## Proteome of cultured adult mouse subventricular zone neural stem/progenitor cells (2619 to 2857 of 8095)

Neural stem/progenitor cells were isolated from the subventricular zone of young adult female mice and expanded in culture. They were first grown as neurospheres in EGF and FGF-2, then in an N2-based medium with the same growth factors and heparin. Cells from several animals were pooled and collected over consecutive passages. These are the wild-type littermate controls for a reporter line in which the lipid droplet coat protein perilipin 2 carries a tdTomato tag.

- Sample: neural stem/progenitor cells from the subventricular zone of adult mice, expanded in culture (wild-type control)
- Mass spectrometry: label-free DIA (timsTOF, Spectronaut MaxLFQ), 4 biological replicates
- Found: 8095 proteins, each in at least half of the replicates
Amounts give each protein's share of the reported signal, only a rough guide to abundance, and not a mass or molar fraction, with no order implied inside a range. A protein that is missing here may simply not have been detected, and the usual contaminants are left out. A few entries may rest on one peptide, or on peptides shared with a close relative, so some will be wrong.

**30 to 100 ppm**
- Abhd16a
- Acad11
- Ado
- Adpgk
- Adprs
- Ahsa2
- Akap1
- Akap9
- Alpl
- Ano6
- Apip
- Asl
- Atad2
- Atad5
- Babam2
- Bag2
- Bccip
- Bche
- Bckdhb
- Brat1
- Brd3
- Brix1
- Camk2g
- Camkk2
- Camsap2
- Cdca8
- Cetn2
- Champ1
- Chchd2
- Chd1
- Chd7
- Ciao2b
- Ciapin1
- Clic5
- Cnp
- Commd2
- Commd6
- Coq9
- Cox6a1
- Cpq
- Ctif
- Cwf19l1
- Cyb5a
- Dag1
- Dars2
- Dck
- Ddx50
- Dhrs7b
- Dnttip2
- Dpysl5
- Dr1
- Dusp3
- Ecsit
- Ehd2
- Eif1ax
- Eif2b4
- Eif2d
- Eral1
- Erc1
- Exosc3
- Fam162a
- Fat4
- Fbxl15
- Fhip2a
- Fhl3
- Fkbp15
- Foxk1
- Fuca1
- Fut11
- Gadd45gip1
- Gatd1
- Gcat
- Gfm2
- Glipr2
- Golga3
- Grb2
- Gstz1
- Gtf2f2
- Gtf3c2
- Gtf3c5
- H3c2
- Herc2
- Hgh1
- Hmbs
- Hs2st1
- Hsd17b7
- Htatsf1
- Htra2
- Ifrd1
- Inpp5f
- Irgq
- Itgb8
- Jmjd6
- Keap1
- Lancl2
- Lemd2
- Lemd3
- Limd1
- Lpcat3
- LRWD1
- Lsg1
- Lztfl1
- Malsu1
- Map3k4
- Marchf5
- Med23
- Mettl1
- Mettl13
- Mettl3
- Mettl9
- Mrpl17
- Mrpl47
- Mrpl9
- Mrps15
- Mrps18b
- Mrps5
- Msmo1
- Mtarc2
- Myh14
- N4bp1
- Nacc1
- Ncapg2
- Nck1
- Ncor1
- Nde1
- Ndufs6
- Nek9
- Nemf
- Nfkb2
- Nifk
- Nit1
- Nmd3
- Nol9
- Nqo2
- Nt5c3a
- Nudt19
- Nup58
- Oxnad1
- Pbx1
- Pcid2
- Pcif1
- Pdcd10
- Pdxp
- Pelo
- Pgpep1
- Phactr4
- Phf6
- Pi4k2a
- Pikfyve
- Pin4
- Pitpna
- Pkn1
- Plpp3
- Polrmt
- Ppp1r8
- Ppp2cb
- Praf2
- Prkdc
- Psmb7
- Ptma
- Ptpn13
- Ptpn2
- Rab12
- Rabggta
- Ralb
- Rap2a
- Rap2b
- Rbbp5
- Rbm5
- Rela
- Rexo2
- Rheb
- Rhog
- Ric8a
- Rida
- Rnaseh2a
- Rock1
- Rpap1
- Rpf2
- Rpl7l1
- Rprd2
- Rrp9
- Rwdd1
- Sec62
- Setd1a
- Sirt2
- Six3
- Slc12a2
- Smad2
- Smad4
- Smndc1
- Snap29
- Snap47
- Snrpb2
- Soat1
- Sorbs1
- Sparc
- Spast
- Spats2
- Srpk1
- Ssu72
- Sting1
- Tacc2
- Tacc3
- Tanc1
- Tdp1
- Thoc3
- Timeless
- Timm23
- Timm8b
- Tmed2
- Tom1
- Top3b
- Trappc11
- Trim32
- Trmt1l
- Trmt6
- Tut7
- Ube2h
- Ubr1
- Upp1
- Utp15
- Utp4
- Vps13b
- Vps28
- Vps33a
- Vti1b
- Wdr46
- Wdr48
- Wrnip1
- Xrcc1
- Xylt1
- Zc3h14
- Zmym2
- Znf207
- Znf428
- Znf462
- Zwilch
- Zzef1